GPD2 Glycerol-3-phosphate dehydrogenase, mitochondrial, Bos taurus

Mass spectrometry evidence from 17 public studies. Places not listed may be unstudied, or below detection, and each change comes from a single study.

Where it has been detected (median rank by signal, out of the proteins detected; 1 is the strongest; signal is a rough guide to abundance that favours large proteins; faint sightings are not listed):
• arcuate nucleus — rank 200 of 4300 (1 study)
• sperm — rank 160 of 1700 (3 studies, 160 to 170)
• endometrial epithelial cells — rank 320 of 1700 (1 study)
• anterior pituitary — rank 560 of 3800 (1 study)
• milk somatic cells — rank 370 of 1500 (1 study)
• myoblasts — rank 830 of 4800 (1 study)
• cerebral cortex — rank 560 of 1200 (1 study)
• rumen epithelium — rank 970 of 3000 (1 study)
• peripheral blood lymphocytes — rank 820 of 1900 (1 study)
• kidney — rank 1400 of 5200 (1 study)
• soft palate epithelial cells (Bos taurus with Foot-and-mouth disease virus) — rank 1000 of 2400 (1 study)
• granulosa cells — rank 1300 of 4100 (1 study)
• blastocyst — rank 1300 of 2300 (1 study)
• testis — rank 1800 of 4400 (1 study)

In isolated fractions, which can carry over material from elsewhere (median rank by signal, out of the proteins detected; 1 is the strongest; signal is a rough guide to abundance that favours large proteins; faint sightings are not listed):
• heart, mitochondria — rank 830 of 3500 (1 study)

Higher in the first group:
• primary bovine myoblast lines derived from skeletal muscle and expanded in culture; conventional differentiation medium vs undifferentiated myoblasts in myoblast medium: 2x (n=2)